# UXT proximity partners in human Flp-In T-REx 293 cells grown with serum (BioID)

UXT, a prefoldin-like subunit of the PAQosome chaperone, was fused to the biotin ligase BirA and expressed in human Flp-In T-REx 293 cells grown in serum-containing medium. Biotinylated proteins near the bait were captured on streptavidin and compared with captures from cells expressing BirA fused to EGFP. The PAQosome's prefoldin-like module is thought to resemble the canonical prefoldin chaperone, which is built from alpha and beta subunits.

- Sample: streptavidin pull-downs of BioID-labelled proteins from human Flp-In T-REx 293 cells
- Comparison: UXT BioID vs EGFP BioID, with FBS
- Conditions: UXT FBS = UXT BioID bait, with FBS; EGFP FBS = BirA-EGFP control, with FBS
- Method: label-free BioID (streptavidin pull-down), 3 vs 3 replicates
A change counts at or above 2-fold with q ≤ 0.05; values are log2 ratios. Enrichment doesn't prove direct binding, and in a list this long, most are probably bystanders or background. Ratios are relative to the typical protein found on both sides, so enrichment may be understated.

Of 2215 proteins compared, 209 were enriched.

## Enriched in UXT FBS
- Dynein axonemal assembly factor 10 (DNAAF10): +11.5, q=5e-08
- Protein UXT (UXT): +11.1, q=2e-06
- ASNSD1 upstream open reading frame protein (ASDURF): +9.4, q=7e-10
- p53 and DNA damage-regulated protein 1 (PDRG1): +8.4, q=3e-08
- Unconventional prefoldin RPB5 interactor 1 (URI1): +8.2, q=3e-09
- Prefoldin subunit 2 (PFDN2): +7.5, q=5e-07
- Prefoldin subunit 6 (PFDN6): +7.0, q=6e-10
- Dual E2 ubiquitin-conjugating enzyme/E3 ubiquitin-protein ligase BIRC6 (BIRC6): +6.4, q=8e-06
- Putative RNA polymerase II subunit B1 CTD phosphatase RPAP2 (RPAP2): +5.9, q=1e-07
- Prefoldin subunit 1 (PFDN1): +5.3, q=3e-08
- Prefoldin subunit 5 (PFDN5): +5.1, q=6e-08
- Prefoldin subunit 4 (PFDN4): +5.1, q=4e-06
- DNA-directed RNA polymerase (POLR1A): +5.1, q=3e-08
- DNA-directed RNA polymerase II subunit RPB1 (POLR2A): +5.0, q=2e-09
- RNA polymerase II-associated protein 3 (RPAP3): +4.9, q=8e-11
- DNA-directed RNA polymerase III subunit RPC1 (POLR3A): +4.6, q=7e-10
- PIH1 domain containing 1 (PIH1D1): +4.6, q=3e-08
- DNA-directed RNA polymerases I, II, and III subunit RPABC3 (POLR2H): +4.2, q=0.0001
- DNA-directed RNA polymerases I, II, and III subunit RPABC1 (POLR2E): +4.1, q=8e-09
- DNA-directed RNA polymerase I subunit RPA2 (POLR1B): +4.0, q=5e-07
- Arginine and glutamate-rich protein 1 (ARGLU1): +3.7, q=0.0006
- ADP-ribosylation factor-like protein 6-interacting protein 4 (ARL6IP4): +3.5, q=2e-06
- DNA-directed RNA polymerase III subunit RPC2 (POLR3B): +3.4, q=3e-06
- Kelch-like protein 2 (KLHL2): +3.3, q=2e-06
- Propionyl-CoA carboxylase beta chain, mitochondrial (PCCB): +3.1, q=1e-07
- Prefoldin subunit 3 (VBP1): +3.1, q=2e-08
- Centromere protein V (CENPV): +3.0, q=1e-08
- Segment polarity protein dishevelled homolog DVL-2 (DVL2): +3.0, q=7e-09
- DNA-directed RNA polymerases I and III subunit RPAC1 (POLR1C): +2.8, q=3e-08
- Pre-mRNA-splicing factor 38B (PRPF38B): +2.8, q=0.0001
- GPN-loop GTPase 1 (GPN1): +2.7, q=2e-06
- Transcriptional regulator Kaiso (ZBTB33): +2.6, q=2e-09
- E3 ubiquitin-protein ligase UBR5 (UBR5): +2.6, q=0.0002
- DNA-directed RNA polymerase II subunit RPB3 (POLR2C): +2.6, q=6e-07
- DNA-directed RNA polymerases I and III subunit RPAC2 (POLR1D): +2.5, q=3e-06
- Y-box-binding protein 1 (YBX1): +2.5, q=8e-06
- DNA-directed RNA polymerase II subunit RPB2 (POLR2B): +2.5, q=4e-09
- Cellular tumor antigen p53 (TP53): +2.4, q=4e-07
- Myosin-10 (MYH10): +2.4, q=5e-06
- RuvB-like 1 (RUVBL1): +2.4, q=6e-09
- Dynein light chain Tctex-type 1 (DYNLT1): +2.4, q=4e-06
- DNA-directed RNA polymerase III subunit RPC5 (POLR3E): +2.4, q=1e-05
- Large ribosomal subunit protein eL29 (RPL29): +2.2, q=0.0002
- DNA-directed RNA polymerase III subunit RPC4 (POLR3D): +2.2, q=1e-05
- Pericentrin (PCNT): +2.2, q=3e-05
- Phosphoribosylformylglycinamidine synthase (PFAS): +2.1, q=1e-05
- Keratin, type II cytoskeletal 8 (KRT8): +2.1, q=4e-07
- Centriolar satellite-associated tubulin polyglutamylase complex regulator 1 (CSTPP1): +2.1, q=5e-07
- Midasin (MDN1): +2.0, q=0.0005
- Serine/threonine-protein kinase D1 (PRKD1): +2.0, q=7e-06
- Glyceraldehyde-3-phosphate dehydrogenase (GAPDH): +2.0, q=0.0002
- Transcription initiation factor TFIID subunit 4 (TAF4): +1.9, q=2e-05
- Vimentin (VIM): +1.8, q=8e-07
- Serine/arginine repetitive matrix protein 1 (SRRM1): +1.8, q=1e-05
- Pyrroline-5-carboxylate reductase 2 (PYCR2): +1.8, q=2e-06
- Heterogeneous nuclear ribonucleoproteins C1/C2 (HNRNPC): +1.8, q=7e-07
- Serine/arginine repetitive matrix protein 2 (SRRM2): +1.7, q=2e-06
- Acyl-coenzyme A diphosphatase NUDT19 (NUDT19): +1.7, q=0.002
- Histone H1.4 (H1-4/H1-3): +1.7, q=7e-07
- Transmembrane protein 263 (TMEM263): +1.7, q=8e-06
- Myocardin-related transcription factor B (MRTFB): +1.7, q=6e-07
- Segment polarity protein dishevelled homolog DVL-3 (DVL3): +1.7, q=2e-07
- Unconventional myosin-Ic (MYO1C): +1.6, q=5e-06
- Multifunctional protein CAD (CAD): +1.6, q=1e-07
- Keratin, type I cytoskeletal 18 (KRT18): +1.6, q=3e-06
- MAX gene-associated protein (MGA): +1.6, q=3e-05
- Casein kinase I isoform epsilon (CSNK1E): +1.6, q=0.002
- Histone H4 (H4C1): +1.6, q=2e-05
- Zinc finger protein 318 (ZNF318): +1.6, q=2e-07
- Prohibitin-2 (PHB2): +1.5, q=3e-07
- Centrosome-associated protein ALMS1 (ALMS1): +1.5, q=4e-06
- Unconventional myosin-Ib (MYO1B): +1.5, q=2e-06
- Surfeit locus protein 6 (SURF6): +1.5, q=0.0002
- Mitochondrial 2-oxoglutarate/malate carrier protein (SLC25A11): +1.5, q=2e-06
- Glycogen phosphorylase, brain form (PYGB): +1.5, q=2e-05
- BolA-like protein 2 (BOLA2): +1.5, q=2e-05
- cDNA FLJ60424, highly similar to Junction plakoglobin (B4DE59): +1.4, q=1e-05
- Creatine kinase B-type (CKB): +1.4, q=0.0003
- Nucleoside diphosphate kinase, mitochondrial (NME4): +1.4, q=0.005
- Actin, alpha cardiac muscle 1 (ACTC1/ACTA1): +1.4, q=0.03
- DNA repair protein RAD50 (RAD50): +1.4, q=4e-05
- Trifunctional enzyme subunit beta, mitochondrial (HADHB): +1.4, q=6e-06
- Heterogeneous nuclear ribonucleoprotein H2 (HNRNPH2): +1.4, q=2e-05
- Peptidyl-prolyl cis-trans isomerase A (PPIA): +1.4, q=0.0005
- Small ribosomal subunit protein eS8 (RPS8): +1.4, q=5e-06
- Cytochrome b-c1 complex subunit 1, mitochondrial (UQCRC1): +1.4, q=0.0003
- Prohibitin 1 (PHB1): +1.4, q=7e-07
- Tubulin beta-2B chain (TUBB2B): +1.3, q=6e-08
- CDP-diacylglycerol--inositol 3-phosphatidyltransferase (CDIPT): +1.3, q=7e-05
- Large ribosomal subunit protein eL19 (RPL19): +1.3, q=9e-05
- Mitochondrial-processing peptidase subunit beta (PMPCB): +1.3, q=0.0001
- WD repeat and coiled-coil-containing protein (WDCP): +1.3, q=0.002
- NF-kappa-B-activating protein (NKAP): +1.3, q=0.0004
- Interferon-induced, double-stranded RNA-activated protein kinase (EIF2AK2): +1.3, q=6e-05
- A-kinase anchor protein 8-like (AKAP8L): +1.3, q=7e-05
- Ribosome biogenesis protein NSA2 homolog (NSA2): +1.3, q=2e-05
- Tubulin beta-4B chain (TUBB4B): +1.3, q=8e-07
- Trifunctional enzyme subunit alpha, mitochondrial (HADHA): +1.3, q=1e-05
- Insulin receptor substrate 2 (IRS2): +1.3, q=0.01
- Diablo IAP-binding mitochondrial protein (DIABLO): +1.3, q=0.004
- Ras-related protein Rab-5C (RAB5C): +1.3, q=8e-06
- RNA-binding motif protein, X chromosome (RBMX/RBMXL1): +1.3, q=4e-05
- Small ribosomal subunit protein eS26 (RPS26/RPS26P11): +1.3, q=5e-05
- Calpain-2 catalytic subunit (CAPN2): +1.2, q=1e-05
- Lysocardiolipin acyltransferase 1 (LCLAT1): +1.2, q=0.0004
- Mitochondrial pyruvate carrier 2 (MPC2): +1.2, q=0.0003
- DNA-directed RNA polymerase II subunit RPB11-a (POLR2J/POLR2J3/POLR2J2): +1.2, q=0.01
- Mitochondrial dicarboxylate carrier (SLC25A10): +1.2, q=3e-05
- Unconventional myosin-Id (MYO1D): +1.2, q=6e-05
- Serine/arginine-rich splicing factor 1 (SRSF1): +1.2, q=0.0004
- Large ribosomal subunit protein eL18 (RPL18): +1.2, q=6e-07
- Probable ATP-dependent RNA helicase DDX17 (DDX17): +1.2, q=1e-05
- Histone-lysine N-methyltransferase SETD1A (SETD1A): +1.2, q=0.0003
- Serine/arginine-rich splicing factor 11 (SRSF11): +1.2, q=5e-05
- CCHC-type zinc finger nucleic acid binding protein (CNBP): +1.2, q=0.0001
- Heterogeneous nuclear ribonucleoprotein M (HNRNPM): +1.2, q=2e-06
- T-complex protein 1 subunit theta (CCT8): +1.2, q=2e-07
- Ras-related protein Rab-9A (RAB9A): +1.1, q=0.0006
- Peroxisomal membrane protein PMP34 (SLC25A17): +1.1, q=0.001
- Large ribosomal subunit protein eL15 (RPL15): +1.1, q=4e-06
- Clathrin heavy chain 1 (CLTC): +1.1, q=6e-07
- Prelamin-A/C (LMNA): +1.1, q=8e-06
- EKC/KEOPS complex subunit TP53RK (TP53RK): +1.1, q=0.0001
- CAAX prenyl protease 1 homolog (ZMPSTE24): +1.1, q=0.004
- Aspartate--tRNA ligase, cytoplasmic (DARS1): +1.1, q=1e-06
- Phenylalanine--tRNA ligase beta subunit (FARSB): +1.1, q=2e-06
- RNA-binding protein 34 (RBM34): +1.1, q=0.0003
- Delta(14)-sterol reductase LBR (LBR): +1.1, q=1e-05
- DNA replication licensing factor MCM7 (MCM7): +1.1, q=1e-06
- ATP-dependent RNA helicase DDX18 (DDX18): +1.1, q=3e-06
- Splicing regulatory glutamine/lysine-rich protein 1 (SREK1): +1.1, q=0.0004
- Probable ATP-dependent RNA helicase DDX52 (DDX52): +1.1, q=4e-05
- Translocon-associated protein subunit gamma (SSR3): +1.1, q=0.0004
- NADH dehydrogenase [ubiquinone] 1 alpha subcomplex subunit 9, mitochondrial (NDUFA9): +1.1, q=2e-05
- Peroxiredoxin-6 (PRDX6): +1.1, q=3e-05
- Actin, cytoplasmic 2 (ACTG1): +1.1, q=1e-05
- Aldehyde dehydrogenase X, mitochondrial (ALDH1B1): +1.1, q=0.0003
- Large ribosomal subunit protein eL21 (RPL21): +1.1, q=5e-05
- Nucleoprotein TPR (TPR): +1.1, q=2e-06
- MICOS complex subunit MIC19 (CHCHD3): +1.1, q=0.0005
- Electrogenic aspartate/glutamate antiporter SLC25A12, mitochondrial (SLC25A12): +1.1, q=0.001
- Chronophin (PDXP): +1.1, q=0.01
- Protein SON (SON): +1.1, q=2e-05
- Glutathione S-transferase kappa 1 (GSTK1): +1.1, q=0.009
- Large ribosomal subunit protein eL20 (RPL18A): +1.1, q=0.0007
- 7-dehydrocholesterol reductase (DHCR7): +1.0, q=0.001
- Adapter molecule crk (CRK): +1.0, q=1e-05
- BAG family molecular chaperone regulator 2 (BAG2): +1.0, q=7e-05
- U3 small nucleolar RNA-associated protein 6 homolog (UTP6): +1.0, q=0.003
- MORC family CW-type zinc finger protein 3 (MORC3): +1.0, q=0.007
- Serine/threonine-protein kinase D2 (PRKD2): +1.0, q=0.03
- ATP synthase peripheral stalk subunit OSCP, mitochondrial (ATP5PO): +1.0, q=0.0003
- Pyruvate kinase PKM (PKM): +1.0, q=9e-07
- Tubulin beta-6 chain (TUBB6): +1.0, q=4e-06
- Peptidyl-tRNA hydrolase 2, mitochondrial (PTRH2): +1.0, q=0.006
- DNA topoisomerase 2-alpha (TOP2A): +1.0, q=6e-07
- Transferrin receptor protein 1 (TFRC): +1.0, q=0.0001
- Cytoplasmic dynein 1 heavy chain 1 (DYNC1H1): +1.0, q=7e-07
- [Pyruvate dehydrogenase (acetyl-transferring)] kinase isozyme 3, mitochondrial (PDK3): +1.0, q=0.0005
- Large ribosomal subunit protein uL13 (RPL13A): +1.0, q=0.0001
- NADH dehydrogenase [ubiquinone] iron-sulfur protein 8, mitochondrial (NDUFS8): +1.0, q=0.007
- Heterogeneous nuclear ribonucleoprotein A3 (HNRNPA3): +1.0, q=0.0003

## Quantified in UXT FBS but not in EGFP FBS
- Large ribosomal subunit protein uL29 (RPL35): 3/3 replicates
- Peptidyl-prolyl cis-trans isomerase G (PPIG): 3/3 replicates
- DNA-directed RNA polymerase III subunit RPC9 (CRCP): 3/3 replicates
- Thioredoxin (TXN): 3/3 replicates
- AT-rich interactive domain-containing protein 1B (ARID1B): 3/3 replicates
- DNA-directed RNA polymerase II subunit RPB9 (POLR2I): 3/3 replicates
- DNA-directed RNA polymerase II subunit RPB7 (POLR2G): 3/3 replicates
- DNA-directed RNA polymerase III subunit RPC10 (POLR3K): 3/3 replicates
- GPI-anchor transamidase (PIGK): 3/3 replicates
- Fumarate hydratase, mitochondrial (FH): 3/3 replicates
- DNA-directed RNA polymerase II subunit RPB4 (POLR2D): 3/3 replicates
- ADP-ribosylation factor-like protein 8B (ARL8B/ARL8A): 3/3 replicates
- Bifunctional purine biosynthesis protein ATIC (ATIC): 3/3 replicates
- Polycomb group RING finger protein 1 (PCGF1): 3/3 replicates
- Reduced folate transporter (SLC19A1): 3/3 replicates
- Ankyrin repeat domain-containing protein 26 (ANKRD26): 3/3 replicates
- Slit homolog 2 protein (SLIT2): 3/3 replicates
- Eukaryotic translation initiation factor 6 (EIF6): 3/3 replicates
- Centrosomal protein of 152 kDa (CEP152): 3/3 replicates
- U3 small nucleolar RNA-associated protein 25 homolog (UTP25): 3/3 replicates
- Procollagen galactosyltransferase 1 (COLGALT1): 3/3 replicates
- Valine--tRNA ligase, mitochondrial (VARS2): 3/3 replicates
- Probable fibrosin-1 (FBRS): 3/3 replicates
- Lysine-specific demethylase 2B (KDM2B): 3/3 replicates
- Mediator of RNA polymerase II transcription subunit 23 (MED23): 3/3 replicates
- U3 small nucleolar RNA-associated protein 15 homolog (UTP15): 3/3 replicates
- Autophagy-related protein 9A (ATG9A): 3/3 replicates
- GTP:AMP phosphotransferase AK3, mitochondrial (AK3): 3/3 replicates
- Protein-S-isoprenylcysteine O-methyltransferase (ICMT): 3/3 replicates
- A disintegrin and metalloproteinase with thrombospondin motifs 1 (ADAMTS1): 3/3 replicates
- Brefeldin A-inhibited guanine nucleotide-exchange protein 1 (ARFGEF1): 3/3 replicates
- Serine/threonine-protein kinase D3 (PRKD3): 3/3 replicates
- Small ribosomal subunit protein mS35 (MRPS35): 3/3 replicates
- Histone H1.0 (H1-0): 3/3 replicates
- 5'-3' exonuclease PLD3 (PLD3): 3/3 replicates
- Transformer-2 protein homolog beta (TRA2B): 3/3 replicates
- Cell division control protein 45 homolog (CDC45): 3/3 replicates
- Serine/threonine-protein kinase ULK3 (ULK3): 3/3 replicates
- Isochorismatase domain-containing protein 2 (ISOC2): 3/3 replicates
- NADH dehydrogenase [ubiquinone] iron-sulfur protein 7, mitochondrial (NDUFS7): 3/3 replicates
- Kinesin-like protein KIF20A (KIF20A): 3/3 replicates
- Protein zwilch homolog (ZWILCH): 3/3 replicates
- Coiled-coil domain-containing protein 138 (CCDC138): 3/3 replicates
- Neurolysin, mitochondrial (NLN): 3/3 replicates
- Neurofibromin (NF1): 3/3 replicates
- Ubiquitin carboxyl-terminal hydrolase 34 (USP34): 3/3 replicates
- TBC1 domain family member 8 (TBC1D8): 3/3 replicates

Among the most enriched proteins are the other prefoldin-like module members: PDRG1, URI1, PFDN2, PFDN6 and the uORF-encoded ASDURF. The canonical prefoldin subunits PFDN1, PFDN4 and PFDN5 are also enriched. So are large subunits of RNA polymerases I, II and III (POLR1A, POLR2A, POLR3A) and several shared polymerase subunits.